NUP1 (Nucleoporin NUP1), Saccharomyces cerevisiae

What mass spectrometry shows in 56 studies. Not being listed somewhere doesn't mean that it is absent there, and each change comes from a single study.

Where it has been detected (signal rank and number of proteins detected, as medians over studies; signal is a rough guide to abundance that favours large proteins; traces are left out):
cultured cells  #1600 of 3400 (52 studies, middle half 1100 to 1800)

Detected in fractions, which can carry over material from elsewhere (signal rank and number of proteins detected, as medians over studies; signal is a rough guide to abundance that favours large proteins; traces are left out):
cultured cells, crude membranes  #880 of 3500 (1 study)
cultured cells, chromatin  #1200 of 4000 (1 study)

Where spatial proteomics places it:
nuclear envelope  yeast cells

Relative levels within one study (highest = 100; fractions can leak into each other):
fractions of cultured cells: whole 100, crude membranes 70, ER membranes, Rtn1 immunoisolation 68, carbonate-washed membranes 39
fractions of cultured cells: 6,000 g pellet 100, 3,000 g pellet 93, 1,000 g pellet 80, 12,000 g pellet 16, down to 78,000 g pellet 2

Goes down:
replicatively aged vs young cells, both under caloric restriction [whole-cell extracts of Saccharomyces cerevisiae cells sorted by replicative age]: 3.5-fold (n=3)
Zeocin vs untreated, in wild-type cells [chromatin fraction of alpha-factor G1-arrested Saccharomyces cerevisiae cells]: 1.7-fold (n=3)
ethanol vs glucose as carbon source, wild type [Saccharomyces cerevisiae cells]: 1.6-fold (n=4)

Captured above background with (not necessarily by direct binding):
Pex3-TurboID pull-down vs control without TurboID, both with 100 µM biotin for 3 h [streptavidin pull-downs from Saccharomyces cerevisiae cells overexpressing Pex3 under the TEF1 promoter, grown in YPAD with biotin]: quantified only in Pex3-TurboID (n=3)

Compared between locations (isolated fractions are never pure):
Elo3-isolated ER membranes vs whole cell lysate [Saccharomyces cerevisiae cells expressing Elo3 bait grown in SCD complete medium]: 1.8-fold lower (n=3)
Rtn1-isolated ER membranes vs whole cell lysate [Saccharomyces cerevisiae cells expressing Rtn1 bait grown in SCD complete medium]: 2.3-fold lower (n=3)

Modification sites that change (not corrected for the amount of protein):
S11 phosphorylation (P20676): rapamycin for 1 h vs untreated, in npr1 deletion cells [Saccharomyces cerevisiae cells grown in synthetic dextrose complete medium]: 1.9-fold lower (n=3)
S11 phosphorylation (P20676): nitrogen starvation vs exponential growth, wild type [Saccharomyces cerevisiae wild-type cells grown in synthetic dextrose complete medium]: 2.2-fold lower (n=6)
S147 phosphorylation (P20676): heat shock vs exponential growth, both untreated [Saccharomyces cerevisiae cells grown in SD medium]: 3.5-fold lower (n=3)
S157 phosphorylation (P20676): rapamycin for 1 h vs untreated, in npr1 deletion cells [Saccharomyces cerevisiae cells grown in synthetic dextrose complete medium]: 1.7-fold lower (n=3)
S157 phosphorylation (P20676): starvation vs exponential growth [Saccharomyces cerevisiae BY4741 cells]: quantified only in Exponential (n=2)
S161 phosphorylation (P20676): rapamycin for 1 h vs untreated, in npr1 deletion cells [Saccharomyces cerevisiae cells grown in synthetic dextrose complete medium]: 2.1-fold lower (n=3)
S161 phosphorylation (P20676): starvation vs exponential growth [Saccharomyces cerevisiae BY4741 cells]: quantified only in Exponential (n=2)
S18 phosphorylation (P20676): nocodazole mitotic arrest (90 min) vs early S-phase (30 min) after release from G1 [W303 Saccharomyces cerevisiae cells synchronized in G1 with alpha factor and released]: 1.6-fold higher (n=3)
S20 phosphorylation (P20676): starvation vs exponential growth [Saccharomyces cerevisiae BY4741 cells]: 1.7-fold lower (n=2)
S25 phosphorylation (P20676): nitrogen starvation vs exponential growth, wild type [Saccharomyces cerevisiae wild-type cells grown in synthetic dextrose complete medium]: 2.2-fold lower (n=6)
S252 phosphorylation (P20676): nocodazole mitotic arrest (90 min) vs early S-phase (30 min) after release from G1 [W303 Saccharomyces cerevisiae cells synchronized in G1 with alpha factor and released]: 1.6-fold lower (n=3)
S356 phosphorylation (P20676): nocodazole mitotic arrest (90 min) vs early S-phase (30 min) after release from G1 [W303 Saccharomyces cerevisiae cells synchronized in G1 with alpha factor and released]: 2.1-fold higher (n=3)
S417 phosphorylation (P20676): nitrogen starvation vs exponential growth, wild type [Saccharomyces cerevisiae wild-type cells grown in synthetic dextrose complete medium]: 1.6-fold lower (n=6)
S419 phosphorylation (P20676): nitrogen starvation vs exponential growth, wild type [Saccharomyces cerevisiae wild-type cells grown in synthetic dextrose complete medium]: 2-fold lower (n=6)
S54 phosphorylation (P20676): starvation vs exponential growth [Saccharomyces cerevisiae BY4741 cells]: 5.3-fold lower (n=2)
S592 phosphorylation (P20676): nitrogen starvation vs exponential growth, wild type [Saccharomyces cerevisiae wild-type cells grown in synthetic dextrose complete medium]: 1.7-fold lower (n=6)
S6 phosphorylation (P20676): nitrogen starvation vs exponential growth, wild type [Saccharomyces cerevisiae wild-type cells grown in synthetic dextrose complete medium]: 1.5-fold lower (n=6)
S637 phosphorylation (P20676): nitrogen starvation vs exponential growth, wild type [Saccharomyces cerevisiae wild-type cells grown in synthetic dextrose complete medium]: 1.9-fold lower (n=6)
S7 phosphorylation (P20676): nitrogen starvation vs exponential growth, wild type [Saccharomyces cerevisiae wild-type cells grown in synthetic dextrose complete medium]: 1.9-fold lower (n=6)
S754 phosphorylation (P20676): nitrogen starvation vs exponential growth, wild type [Saccharomyces cerevisiae wild-type cells grown in synthetic dextrose complete medium]: 1.8-fold lower (n=6)
S765 phosphorylation (P20676): starvation vs exponential growth [Saccharomyces cerevisiae BY4741 cells]: 4.1-fold lower (n=2)
S767 phosphorylation (P20676): rapamycin for 1 h vs untreated, in npr1 deletion cells [Saccharomyces cerevisiae cells grown in synthetic dextrose complete medium]: 1.7-fold lower (n=3)
S767 phosphorylation (P20676): starvation vs exponential growth [Saccharomyces cerevisiae BY4741 cells]: 2.9-fold lower (n=2)
T156 phosphorylation (P20676): nitrogen starvation vs exponential growth, wild type [Saccharomyces cerevisiae wild-type cells grown in synthetic dextrose complete medium]: 5.1-fold lower (n=6)
T159 phosphorylation (P20676): rapamycin for 1 h vs untreated, in npr1 deletion cells [Saccharomyces cerevisiae cells grown in synthetic dextrose complete medium]: 2.1-fold lower (n=3)
T159 phosphorylation (P20676): nitrogen starvation vs exponential growth, wild type [Saccharomyces cerevisiae wild-type cells grown in synthetic dextrose complete medium]: 1.8-fold lower (n=6)
T293 phosphorylation (P20676): nitrogen starvation vs exponential growth, wild type [Saccharomyces cerevisiae wild-type cells grown in synthetic dextrose complete medium]: 5.3-fold higher (n=6)
T313 phosphorylation (P20676): rim15 deletion vs wild type, both treated with rapamycin for 1 h [Saccharomyces cerevisiae cells grown in synthetic dextrose complete medium]: 2.6-fold lower (n=3)
T313 phosphorylation (P20676): nocodazole mitotic arrest (90 min) vs early S-phase (30 min) after release from G1 [W303 Saccharomyces cerevisiae cells synchronized in G1 with alpha factor and released]: 1.8-fold higher (n=3)
T344 phosphorylation (P20676): nocodazole mitotic arrest (90 min) vs early S-phase (30 min) after release from G1 [W303 Saccharomyces cerevisiae cells synchronized in G1 with alpha factor and released]: 3.8-fold higher (n=3)
T522 phosphorylation (P20676): nitrogen starvation vs exponential growth, wild type [Saccharomyces cerevisiae wild-type cells grown in synthetic dextrose complete medium]: 1.6-fold lower (n=6)
T561 phosphorylation (P20676): starvation vs exponential growth [Saccharomyces cerevisiae BY4741 cells]: 2-fold lower (n=2)
T631 phosphorylation (P20676): nitrogen starvation vs exponential growth, wild type [Saccharomyces cerevisiae wild-type cells grown in synthetic dextrose complete medium]: 3-fold lower (n=6)